NPTN, Neuroplastin, Macaca mulatta

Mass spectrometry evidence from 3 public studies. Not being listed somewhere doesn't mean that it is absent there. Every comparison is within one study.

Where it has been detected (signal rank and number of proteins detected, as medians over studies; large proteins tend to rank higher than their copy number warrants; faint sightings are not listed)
  supramarginal gyrus [#170 of 6200 (1 study)]
  superior temporal gyrus [#170 of 6000 (1 study)]
  frontal pole [#210 of 6000 (1 study)]
  hippocampus [#220 of 5800 (1 study)]
  hypothalamus [#370 of 6100 (1 study)]
  primary visual cortex [#200 of 1200 (1 study)]
  entorhinal cortex [#220 of 1300 (1 study)]
  dorsolateral prefrontal cortex [#240 of 1100 (1 study)]
  cecum [#720 of 6500 (1 study)]
  uterus [#710 of 4800 (1 study)]
  fallopian tube [#860 of 6400 (1 study)]
  lung [#890 of 6200 (1 study)]
  aortic arch [#820 of 4800 (1 study)]
  duodenum [#920 of 5900 (1 study)]
  adrenal gland [#1100 of 7100 (1 study)]
  ileocecum [#970 of 5300 (1 study)]
  carotid artery [#900 of 4500 (1 study)]
  femoral artery [#890 of 3500 (1 study)]
  stomach [#1300 of 6600 (1 study)]
  thyroid gland [#1200 of 5000 (1 study)]
  femoral vein [#1000 of 3300 (1 study)]
  pituitary gland [#1600 of 7200 (1 study)]
  ovary [#1300 of 4400 (1 study)]
  facial skin [#1100 of 3400 (1 study)]
  skin of back [#1600 of 5300 (1 study)]
  pancreas [#1900 of 5300 (1 study)]
  spleen [#2300 of 6400 (1 study)]
  thymus [#2300 of 6800 (1 study)]
  liver [#2200 of 4900 (1 study)]
  kidney [#2500 of 5900 (1 study)]

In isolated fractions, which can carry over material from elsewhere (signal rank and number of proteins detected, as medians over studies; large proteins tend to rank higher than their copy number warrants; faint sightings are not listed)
  prefrontal cortex, heat-stable fraction [#360 of 1200 (1 study)]